Drosophila melanogaster eEF1delta (Probable elongation factor 1-delta) [Q9VL18]

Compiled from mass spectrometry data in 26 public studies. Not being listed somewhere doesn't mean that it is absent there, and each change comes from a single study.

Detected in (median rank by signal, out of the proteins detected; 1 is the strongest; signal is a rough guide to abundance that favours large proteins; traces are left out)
- embryo [rank 38 of 1600 (1 study)]
- preblastoderm embryo extract [rank 68 of 2500 (1 study)]
- S2R+ cells [rank 100 of 4200 (1 study)]
- prepupa [rank 240 of 6900 (1 study)]
- larva [rank 270 of 5100 (2 studies, 230 to 300)]
- testis [rank 290 of 5700 (1 study)]
- S2 cells [rank 180 of 1400 (1 study)]
- flight muscle [rank 280 of 2200 (1 study)]
- S2 cells (Drosophila melanogaster with Cricket paralysis virus) [rank 220 of 1400 (1 study)]
- whole body [rank 340 of 3100 (3 studies, 240 to 890)]
- male accessory gland [rank 340 of 1500 (1 study)]
- head [rank 760 of 4600 (4 studies, 140 to 1000)]
- midgut [rank 480 of 1400 (3 studies, 380 to 510)]
- female reproductive tract [rank 910 of 1700 (1 study)]

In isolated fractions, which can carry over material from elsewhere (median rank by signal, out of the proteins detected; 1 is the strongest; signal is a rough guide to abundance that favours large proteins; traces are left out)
- L2-4 cells, soluble nuclear extract [rank 18 of 3800 (1 study)]
- L2-4 cells, chromatin [rank 51 of 3400 (1 study)]
- L2-4 cells, final pellet [rank 76 of 3300 (1 study)]
- L2-4 cells, membranes [rank 100 of 3900 (1 study)]
- L2-4 cells, cytoplasm [rank 110 of 3300 (1 study)]
- embryo, nucleus [rank 140 of 3600 (1 study)]
- S2 cells, lipid droplets [rank 510 of 4100 (1 study)]
- Kc167 cells, nucleus [rank 580 of 3600 (1 study)]

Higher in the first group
- P. entomophila infection (16 h) vs uninfected, in dissected guts of adult female Drosophila melanogaster: 1.8× (n=5)

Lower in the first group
- POLγ exonuclease-deficient mtDNA mutator vs tamas wild-type control, in fat body of third instar Drosophila melanogaster larvae: 1.9× (n=4)

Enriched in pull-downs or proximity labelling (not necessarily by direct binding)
- cytosolic V5-TurboID vs lacZ without TurboID, in NeutrAvidin pull-downs of biotinylated proteins from fat body of Drosophila melanogaster larvae 6 h after wing imaginal disc ablation: 68× (n=3)
- cytosolic V5-TurboID vs lacZ without TurboID, in NeutrAvidin pull-downs of biotinylated proteins from fat body of Drosophila melanogaster larvae 0 h after wing imaginal disc ablation: 120× (n=3)
- Golgi Mgat2-TurboID vs lacZ without TurboID, in NeutrAvidin pull-downs of biotinylated proteins from fat body of non-ablated Drosophila melanogaster larvae, sampled at the 0 h time point: 13× (n=3)
- cytosolic V5-TurboID vs lacZ without TurboID, in NeutrAvidin pull-downs of biotinylated proteins from fat body of non-ablated Drosophila melanogaster larvae, sampled at the 0 h time point: 350× (n=3)
- Golgi Mgat2-TurboID vs lacZ without TurboID, in NeutrAvidin pull-downs of biotinylated proteins from fat body of non-ablated Drosophila melanogaster larvae, sampled at the 6 h time point: 6× (n=3)
- Cmb:GFP with GFP nanobody-TurboID vs flies without Cmb:GFP, in streptavidin pull-downs from testes lysates of Drosophila expressing GFP nanobody-TurboID: 2.8× (n=3)

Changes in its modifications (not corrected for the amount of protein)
- K2 SUMOylation (diGly remnant on lysine) (Q9VL18): 6xHis-SUMO-TR pull-down vs wild-type control pull-down, in ovaries of adult Drosophila melanogaster, Ni-affinity purified and K-GG enriched: quantified only in His-SUMO (n=3)